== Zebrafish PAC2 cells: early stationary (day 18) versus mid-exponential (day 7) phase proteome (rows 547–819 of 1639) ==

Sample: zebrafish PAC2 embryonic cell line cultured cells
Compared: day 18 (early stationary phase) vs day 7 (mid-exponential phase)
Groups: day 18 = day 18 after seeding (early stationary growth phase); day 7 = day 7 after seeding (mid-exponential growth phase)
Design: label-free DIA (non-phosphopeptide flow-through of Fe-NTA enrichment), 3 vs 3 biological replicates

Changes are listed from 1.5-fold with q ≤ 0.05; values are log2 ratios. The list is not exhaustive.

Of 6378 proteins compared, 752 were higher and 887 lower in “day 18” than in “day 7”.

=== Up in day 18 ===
ppdpfb, Pancreatic progenitor cell differentiation and proliferation factor B [Q6PBI2] — +1.1
ddx17, RNA helicase [F1QBS1] — +1.1
pitpnm3, Membrane-associated phosphatidylinositol transfer protein 3 [E7F006] — +1.1
dhrs11b.1, Dehydrogenase/reductase SDR family member 11 [F1R5X7] — +1.1
A0A8M9QL68 — +1.1
A0A8M2BJG8 — +1.1
dcaf8, DDB1 and CUL4-associated factor 8 [F1QF18] — +1.1
si:ch211-71n6.4, Carboxylic ester hydrolase [A0A0R4IYT8] — +1.1
A0A8N7UTJ9 — +1.1
fkbp10b, peptidylprolyl isomerase [B3DKC0] — +1.1
chdh, Choline dehydrogenase [E7EY13] — +1.1
kctd12.2, Potassium channel tetramerisation domain-containing 12.2 [Q561T3] — +1.1
eno1a, phosphopyruvate hydratase [Q6IQP5] — +1.1
purab, Purine-rich element-binding protein Ab [A0A0R4I9N0] — +1.1
aldh5a1, Succinate-semialdehyde dehydrogenase [A0A0R4IIB7] — +1.1
ehbp1, EH domain-binding protein 1 isoform X2 [A0A8M1QH99] — +1.1
si:dkey-119m7.4, Si:dkey-119m7.4 [Q5SNS7] — +1.1
nupr1b, Nuclear protein 1b [E9QCY4] — +1.1
ptpn23b, Protein tyrosine phosphatase, non-receptor type 23, b [A0A2R8QCR7] — +1.1
praf2, PRA1 family protein [Q561T5] — +1.1
psmb9a, Proteasome subunit beta [Q9PUS3] — +1.1
A0A8M6YW17 — +1.1
A0A8M3AP85 — +1.1
copz2, Coatomer subunit zeta [A0A8M3B882] — +1.1
serpinh1b, Serpin H1 [F1QQ04] — +1.1
npl, N-acetylneuraminate lyase [Q6NYR8] — +1.1
fbp1a, Fructose-1,6-bisphosphatase 1 [Q6PFT1] — +1.1
flot1b, Flotillin [Q6TH07] — +1.0
aox6, Aldehyde oxidase 6 [F1Q5R8] — +1.0
capn1, Calpain-1 catalytic subunit [Q7ZUR1] — +1.0
trim35-20, Tripartite motif containing 35-20 isoform 1 [F2Z4W9] — +1.0
dpy19l1l, Dpy-19-like 1, like [Q6DRN1] — +1.0
prkab2, 5'-AMP-activated protein kinase subunit beta-2 [B3DLH3] — +1.0
thbs1b, Thrombospondin-1 [F1QEE7] — +1.0
dab2ipa, Disabled homolog 2-interacting protein isoform X2 [A0A8M3AUY3] — +1.0
lnpep, Leucyl-cystinyl aminopeptidase [A0A0R4IIN9] — +1.0
si:dkey-238c7.16, Novel protein [A3KNR2] — +1.0
slc16a2, Monocarboxylate transporter 8 [G8XYX6] — +1.0
galc, Galactocerebrosidase [Q5SNX7] — +1.0
pygma, Alpha-1,4 glucan phosphorylase [Q503C7] — +1.0
lmf2a, Lipase maturation factor [B3DK37] — +1.0
naga, Alpha-galactosidase [A0A0R4IJL2] — +1.0
A0A8M3AQ00 — +1.0
ogal, protein O-GlcNAcase [A0A0R4IC35] — +1.0
glg1b, Golgi apparatus protein 1 [Q0P419] — +1.0
nectin1b, Nectin 1b [B0JYH6] — +1.0
serpina10a, Serpin peptidase inhibitor, clade A (Alpha-1 antiproteinase, antitrypsin), member 10a precursor [A4IG87] — +1.0
colgalt1a, procollagen galactosyltransferase [X1WCE6] — +1.0
arhgef40, Rho guanine nucleotide exchange factor (GEF) 40 [E7F579] — +1.0
slc38a10, Solute carrier family 38 member 10 isoform X2 [A0A8M6Z226] — +1.0
ppic, Peptidyl-prolyl cis-trans isomerase [H9GXB9] — +1.0
hoxb6a, Homeobox protein Hox-B6a [P15861] — +1.0
abhd12, Lysophosphatidylserine lipase ABHD12 [Q08C93] — +1.0
egfra, Receptor protein-tyrosine kinase [Q7SZF7] — +1.0
dcakd, Dephospho-CoA kinase domain-containing protein [F1QN99] — +1.0
A0A8M9PXG7 — +1.0
sdk1a, Protein sidekick-1 isoform X2 [A0A8M3AR40] — +1.0
xpr1a, Si:dkey-6n6.7 protein [Q1LYM7] — +1.0
rab27b, small monomeric GTPase [A0A2R8Q259] — +1.0
osbpl6, Oxysterol-binding protein [A0A8M2BJS4] — +1.0
l3hypdh, trans-L-3-hydroxyproline dehydratase [A0A8M9PML3] — +1.0
akt1, non-specific serine/threonine protein kinase [M4MD44] — +1.0
abhd14b, Putative protein-lysine deacylase ABHD14B [Q7T387] — +1.0
plcxd3, PI-PLC X domain-containing protein 3 [Q58EK3] — +1.0
msraa, Mitochondrial peptide methionine sulfoxide reductase [Q5TZ05] — +1.0
si:ch211-122f10.4, Carboxypeptidase [F1QYP6] — +1.0
glmp, Glycosylated lysosomal membrane protein [Q66HW4] — +1.0
stat6, Signal transducer and activator of transcription [B3DGV1] — +1.0
snx18b, Sorting nexin [Q5DTD0] — +1.0
atf7b, Cyclic AMP-dependent transcription factor ATF-7 [B3DIW4] — +1.0
oga, Protein O-GlcNAcase [A0A2R8RWC3] — +1.0
wipi1, WD repeat domain phosphoinositide-interacting protein 1 isoform X1 [A0A8M2BBH4] — +1.0
rilp, RILP-like protein 2 [E7F6M9] — +1.0
l2hgdh, L-2-hydroxyglutarate dehydrogenase, mitochondrial [B8A6D3] — +1.0
fah, Fumarylacetoacetase [A0A8M9PNK3] — +1.0
rapgef2b, Rap guanine nucleotide exchange factor 2 [A0A2R8QLQ3] — +1.0
gaa2, Lysosomal alpha-glucosidase isoform X3 [A0A8M1RH12] — +1.0
gja1, Gap junction alpha-1 protein [O57474] — +1.0
rpe, Ribulose-phosphate 3-epimerase [Q6PBW9] — +1.0
fkbp7, peptidylprolyl isomerase [Q7ZZ60] — +1.0
nfia, Nuclear factor 1 [A0A8M3AM79] — +1.0
dpp7, Dipeptidyl peptidase 2 [A0A286YA26] — +1.0
pir, Pirin [F1QLW3] — +1.0
fkbp14, peptidylprolyl isomerase [Q6DBV9] — +1.0
pcyox1, Prenylcysteine oxidase 1 [Q568K1] — +1.0
adpgk, ADP-dependent glucokinase [A0A286YBG9] — +0.9
gulp1, PTB domain-containing engulfment adapter protein 1 [Q32PV0] — +0.9
parp12a, Poly (ADP-ribose) polymerase family, member 12a [Q1LUY0] — +0.9
man2b1, Alpha-mannosidase [A0A8M2BH83] — +0.9
tpd52l2b, Tpd52 like 2b isoform X10 [A0A8M2B8X1] — +0.9
fbxo2, F-box only protein 2 [B0BLX4] — +0.9
hmgn7, High mobility group nucleosomal-binding domain 7 [A1A5Y7] — +0.9
sntb1, Beta-1-syntrophin [Q6GMG2] — +0.9
pgm1, Phosphoglucomutase-1 [Q7SXW7] — +0.9
hmox2b, heme oxygenase (biliverdin-producing) [E7F079] — +0.9
ephx1, Epoxide hydrolase [Q7ZVB4] — +0.9
itpkcb, Kinase [A0A8M1P1A2] — +0.9
lipf, Lipase [Q7ZTR9] — +0.9
atg4a, Cysteine protease [Q4VBK1] — +0.9
ppap2d, Phosphatidic acid phosphatase type 2D [A0PJR3] — +0.9
zftraf1, Zinc finger TRAF-type-containing protein 1 [Q08CH8] — +0.9
ctsc, Dipeptidyl peptidase 1 [Q6P2V1] — +0.9
slc25a21, Mitochondrial 2-oxodicarboxylate carrier [Q08C83] — +0.9
adam10a, Disintegrin and metalloproteinase domain-containing protein 10 [A0A0R4IVX1] — +0.9
comtb, Catechol O-methyltransferase B [A4IG53] — +0.9
klf12a, Krueppel-like factor 12a [Q6NYX3] — +0.9
nmnat3, Nicotinamide-nucleotide adenylyltransferase [B0V3M5] — +0.9
krt8, Keratin, type II cytoskeletal 8 [Q6NWF6] — +0.9
ech1, Delta(3,5)-Delta(2,4)-dienoyl-CoA isomerase, mitochondrial [Q5XJP4] — +0.9
mvp, Major vault protein [Q6P3L0] — +0.9
ankrd16, Ankyrin repeat domain-containing protein 16 [Q1LX89] — +0.9
A0A8M6Z4P8 — +0.9
si:dkey-98f17.5, Si:dkey-98f17.5 [B3DHW7] — +0.9
slc6a6b, Transporter [Q2VRP7] — +0.9
pomk, Protein O-mannose kinase [Q5U3W1] — +0.9
atg9a, Autophagy-related protein 9 [A2RV24] — +0.9
si:ch211-210c8.6, Uncharacterized protein si:ch211-210c8.6 [A0A8M9PFL7] — +0.9
cyp2v1, Cytochrome P450, family 2, subfamily V, polypeptide 1 [Q66I26] — +0.9
septin15, Septin [A0A0R4IN26] — +0.9
P5436, UPF0696 protein C11orf68 homolog [Q6NWH0] — +0.9
dhrs13a.3, Zgc:101719 [Q5U3R4] — +0.9
ro60, Zgc:123046 [Q32PV8] — +0.9
cip2a, Protein CIP2A isoform X2 [A0A8M2B9X6] — +0.9
arpin, Arpin [Q1LWJ6] — +0.9
LOC100333521, Cathepsin Z [A0A8M1RDC6] — +0.9
si:rp71-36a1.3, Uncharacterized protein si:rp71-36a1.3 [A0A8M1RTG2] — +0.9
bpnt1, 3'(2'),5'-bisphosphate nucleotidase 1 [A0A0R4IHR0] — +0.9
tnfaip8l3, Tumor necrosis factor alpha-induced protein 8-like protein 3 [Q7T3D0] — +0.9
cdc42bpab, Serine/threonine-protein kinase MRCK alpha [A0A8M2B7M9] — +0.9
sntb2, Beta-2-syntrophin [E7FDL7] — +0.9
A0A8M3B3B0 — +0.9
A0A8M6YYW5 — +0.9
bco1, Beta,beta-carotene 15,15'-dioxygenase [Q7ZTS0] — +0.9
abcb6a, ATP-binding cassette sub-family B member 6 [A0A2R8RXI2] — +0.9
alg6, Alpha-1,3-glucosyltransferase [A0A8M1N1I1] — +0.9
pcmtl, Protein-L-isoaspartate O-methyltransferase [A0A8M2B570] — +0.9
uba7, E1 ubiquitin-activating enzyme [E7EYF3] — +0.9

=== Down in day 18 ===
arpp19b, cAMP-regulated phosphoprotein 19b isoform X1 [A0A8M3AZG3] — -1.2
noc3l, Nucleolar complex protein 3 homolog [Q6DRN3] — -1.2
rap2c, small monomeric GTPase [Q5XJT7] — -1.2
stard4, StAR-related lipid transfer protein 4 [A0A8M9PTU1] — -1.2
slc7a3b, Cationic amino acid transporter 3 [F1QNI7] — -1.2
slc43a1a, Solute carrier family 43 member 1a [F2Z4V7] — -1.2
nifk, MKI67 FHA domain-interacting nucleolar phosphoprotein [Q8JIY8] — -1.2
si:dkey-163m14.2, Proteinase-activated receptor 1 [E7F2S6] — -1.2
dcun1d5, DCN1-like protein [A0A0R4ITQ3] — -1.2
mrpl28, Large ribosomal subunit protein bL28m [Q503Y2] — -1.2
mrpl43, Large ribosomal subunit protein mL43 [Q6DH43] — -1.2
ociad2, OCIA domain-containing 2 [Q5RHX2] — -1.2
dip2a, Disco-interacting protein 2 homolog A isoform X1 [A0A8M3AVP4] — -1.2
rrp1, Ribosomal RNA processing protein 1 homolog A [A0A8M9QJV2] — -1.2
dnajc21, DnaJ homolog subfamily C member 21 [Q6PGY5] — -1.2
uprt, Uracil phosphoribosyltransferase homolog [Q6NYU7] — -1.2
ywhag2, 14-3-3 protein gamma-1 [E7F354] — -1.2
setd6, N-lysine methyltransferase setd6 [Q803K4] — -1.2
utp11, U3 small nucleolar RNA-associated protein 11 [Q7ZUG8] — -1.2
sec14l1, SEC14-like 1 (S. cerevisiae) [Q803G8] — -1.2
npm3, Nucleophosmin/nucleoplasmin, 3 [Q5BLA5] — -1.2
lrrc15, Leucine rich repeat containing 15 [A1L1S0] — -1.2
peds1b, Transmembrane protein 189 [Q5XJL5] — -1.2
dhps, Deoxyhypusine synthase [Q6NYK1] — -1.2
dhx30, ATP-dependent RNA helicase DHX30 [A0A8M2BIG4] — -1.2
chst6, Sulfotransferase [B3DIF5] — -1.2
nat10, RNA cytidine acetyltransferase [Q6PFQ5] — -1.2
pdcl3, Phosducin-like protein 3 [Q6P268] — -1.2
abt1, Activator of basal transcription 1 [Q503Z6] — -1.2
helb, DNA helicase B [B0UYS3] — -1.2
trpt1, tRNA 2'-phosphotransferase 1 [Q5EAR5] — -1.2
cdk6, cyclin-dependent kinase [I3IT74] — -1.2
plat, Plasminogen activator [F1QB78] — -1.2
msmo1, Methylsterol monooxygenase 1 [Q7ZW77] — -1.2
mdh1ab, Malate dehydrogenase [Q7ZSY2] — -1.2
ENSBTAP00000050256 — -1.2
them6, Protein THEM6 [B0JZP3] — -1.2
sbno1, Protein strawberry notch homolog 1 [D6RUV3] — -1.2
tgfb1b, Transforming growth factor beta [E9QHW0] — -1.2
slc7a1b, High affinity cationic amino acid transporter 1b [A0A8M6Z2B2] — -1.2
mrps33, Small ribosomal subunit protein mS33 [Q6L5P4] — -1.2
rangap1b, Ran GTPase-activating protein 1 [A9JTA8] — -1.2
clpxb, ATP-dependent clpX-like chaperone, mitochondrial [E7F9J1] — -1.2
mrpl30, Large ribosomal subunit protein uL30m [Q502J9] — -1.2
dennd4a, C-myc promoter-binding protein isoform X1 [A0A286Y972] — -1.2
atp1b3b, Sodium/potassium-transporting ATPase subunit beta [Q9DGI4] — -1.2
ENSBTAP00000055657 — -1.2
lsm1, U6 snRNA-associated Sm-like protein LSm1 [Q6DBW5] — -1.2
hsd17b7, 3-keto-steroid reductase/17-beta-hydroxysteroid dehydrogenase 7 [Q08BC5] — -1.2
nuak1a, non-specific serine/threonine protein kinase [F1R343] — -1.1
kntc1, Kinetochore-associated protein 1 isoform X2 [A0A8M3ASW0] — -1.1
mrpl24, Large ribosomal subunit protein uL24m [Q6DH02] — -1.1
orc2, Origin recognition complex subunit 2 [Q08BP8] — -1.1
ddx27, RNA helicase [Q6DRN0] — -1.1
yrdc, Threonylcarbamoyl-AMP synthase [A4IG71] — -1.1
eef1akmt1, EEF1A lysine methyltransferase 1 [Q6NYP8] — -1.1
tsr1, Pre-rRNA-processing protein TSR1 homolog [A0A0R4IKX4] — -1.1
mrpl13, Large ribosomal subunit protein uL13m [Q504D1] — -1.1
mthfr, Methylenetetrahydrofolate reductase (NADPH) [B0V153] — -1.1
mrpl47, Large ribosomal subunit protein uL29m [E7F6A5] — -1.1
dus2, Dihydrouridine synthase 2 [E7F220] — -1.1
ppm1g, Protein phosphatase 1G [F1QJE5] — -1.1
stradb, Wu:fj77h11 [F1QQD8] — -1.1
osbpl3b, Oxysterol-binding protein [A0A8M3AI16] — -1.1
atad1b, Outer mitochondrial transmembrane helix translocase [Q503W7] — -1.1
ltv1, Protein LTV1 homolog [A0A8M9PP26] — -1.1
pno1, RNA-binding protein PNO1 [Q6VEU3] — -1.1
pole3, DNA polymerase epsilon subunit 3 [Q6PBL4] — -1.1
tma7, Translation machinery-associated protein 7 [Q05AK9] — -1.1
A0A8M3BE54 — -1.1
stxbp2, Syntaxin-binding protein 2 [Q6NUX6] — -1.1
abcd3b, ATP-binding cassette sub-family D member 3b [B0UY91] — -1.1
pkdc, Protein kinase-like domain-containing [A0A0R4IMI8] — -1.1
mybbp1a, Myb-binding protein 1A-like protein [Q6DRL5] — -1.1
A0A8M2B4H6 — -1.1
tbrg1, Transforming growth factor beta regulator 1 [A0A8M1NHI5] — -1.1
chrac1, Chromatin accessibility complex protein 1 [Q5EAR4] — -1.1
txndc9, Thioredoxin domain-containing protein 9 [Q7ZVX9] — -1.1
nol7, Nucleolar protein 7 [F1QS46] — -1.1
spag7, Sperm-associated antigen 7 homolog [Q7SYJ9] — -1.1
cfap36, Cilia- and flagella-associated protein 36 [Q1RM35] — -1.1
rrp9, U3 small nucleolar RNA-interacting protein 2 [A0A2R8RL46] — -1.1
ppid, Peptidyl-prolyl cis-trans isomerase D [Q6IQL7] — -1.1
nap1l1, Nucleosome assembly protein 1-like 1 isoform X1 [A0A8M2BJ06] — -1.1
kctd5a, BTB/POZ domain-containing protein KCTD5a [Q6NYY3] — -1.1
slx9, Family with sequence similarity 207 member A [Q1LWH6] — -1.1
mrps6, Small ribosomal subunit protein bS6m [Q0P459] — -1.1
myadmb, Myeloid-associated differentiation marker homolog [X1WCE8] — -1.1
elac2, Zinc phosphodiesterase ELAC protein 2 [F1QHE2] — -1.1
asb3, Ankyrin repeat and SOCS box protein 3 [Q7ZV89] — -1.1
acaca, acetyl-CoA carboxylase [A0A8M1NZ82] — -1.1
mrpl14, Large ribosomal subunit protein uL14m [Q7ZUH5] — -1.1
mrps17, Small ribosomal subunit protein uS17m [Q503X4] — -1.1
tlcd2, TLC domain-containing protein 2 [A8WGS4] — -1.1
hpf1, Histone PARylation factor 1 [Q7SXS8] — -1.1
mrps25, Small ribosomal subunit protein mS25 [Q567W4] — -1.1
fdps, Farnesyl pyrophosphate synthase [Q4V916] — -1.1
larp1, La-related protein 1 isoform X2 [A0A8M1QKI5] — -1.1
mrpl17, Large ribosomal subunit protein bL17m [Q66I81] — -1.1
rad18, RING-type E3 ubiquitin transferase [A0A8M3B0K8] — -1.1
efemp2a, EGF-containing fibulin-like extracellular matrix protein 2 [Q5PR37] — -1.1
thumpd1, THUMP domain-containing protein 1 [A0A0R4IIV9] — -1.1
grm6a, Glutamate receptor, metabotropic 6a isoform X1 [A0A0R4IRN2] — -1.1
hsp70l, Heat shock cognate 71 kDa protein [A8WFS0] — -1.1
uckl1b, Uridine-cytidine kinase [F1QWG3] — -1.1
ttc27, Tetratricopeptide repeat protein 27 [K7DY99] — -1.1
hmbsa, Porphobilinogen deaminase [A0A0R4IQ55] — -1.0
caprin1b, Caprin-1b isoform X2 [A0A8M9P113] — -1.0
atpaf1, ATP synthase mitochondrial F1 complex assembly factor 1 [Q1L987] — -1.0
nop2, 28S rRNA (Cytosine(4447)-C(5))-methyltransferase [A0A8M1P6F7] — -1.0
dusp12, Dual specificity protein phosphatase 12 [F1QYI8] — -1.0
rfc3, Replication factor C subunit 3 [Q8AW06] — -1.0
bysl, Bystin [Q7T3F8] — -1.0
samhd1, Deoxynucleoside triphosphate triphosphohydrolase SAMHD1 [A0A8M3AMJ3] — -1.0
xrcc4, DNA repair protein XRCC4 [A0A2R8RHK7] — -1.0
sbds, Ribosome maturation protein SBDS [Q7ZW65] — -1.0
ENSBTAP00000001674 — -1.0
bcl2l13, BCL2-like 13 [Q1LX53] — -1.0
itpk1b, Inositol-tetrakisphosphate 1-kinase [X1WEB0] — -1.0
arhgef15b, Rho guanine nucleotide exchange factor 5 isoform X1 [A0A8M3BE83] — -1.0
si:ch211-243j20.2, Uridine-cytidine kinase [A0A8M9PQ05] — -1.0
rbpms2a, RNA-binding protein, mRNA-processing factor 2a [Q6DH13] — -1.0
prmt1, type I protein arginine methyltransferase [F1R3J9] — -1.0
A0A8M1RR41 — -1.0
qtrt1, Queuine tRNA-ribosyltransferase catalytic subunit 1 [Q7SYK1] — -1.0
ezrb, Ezrin [Q5TZG5] — -1.0
A0A8M6YWU8 — -1.0
cdt1, DNA replication factor Cdt1 isoform X2 [A0A8M6YZJ1] — -1.0
hspa4a, Heat shock 70 kDa protein 4a [Q7ZU46] — -1.0
timm17a, Mitochondrial import inner membrane translocase subunit TIM17 [Q6NZZ0] — -1.0
ENSBTAP00000022763 — -1.0
acot7, palmitoyl-CoA hydrolase [A0A8M2BEL2] — -1.0
sun2, SUN domain-containing protein 2 [E7F184] — -1.0
surf2, Surfeit locus protein 2 [Q6DC16] — -1.0
gpt2, alanine transaminase [A0A8M1NDP9] — -1.0
junbb, Transcription factor JunB [Q7T3E3] — -1.0